# Macaca mulatta Sialin (SLC17A5)

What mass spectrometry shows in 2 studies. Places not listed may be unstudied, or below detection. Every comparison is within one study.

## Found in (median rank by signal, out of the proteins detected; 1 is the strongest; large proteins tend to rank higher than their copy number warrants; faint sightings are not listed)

- thyroid gland | #810 of 5000 (1 study)
- pancreas | #1600 of 5300 (1 study)
- stomach | #1900 of 6600 (1 study)
- seminal plasma | #1000 of 1600 (1 study)
- pituitary gland | #2900 of 7200 (1 study)
- kidney | #2600 of 5900 (1 study)
- cecum | #3000 of 6500 (1 study)
- lung | #3000 of 6200 (1 study)
- duodenum | #3000 of 5900 (1 study)
- supramarginal gyrus | #3300 of 6200 (1 study)
- superior temporal gyrus | #3300 of 6000 (1 study)
- hypothalamus | #3300 of 6100 (1 study)
- liver | #3200 of 4900 (1 study)
- ileocecum | #3400 of 5300 (1 study)
- hippocampus | #3700 of 5800 (1 study)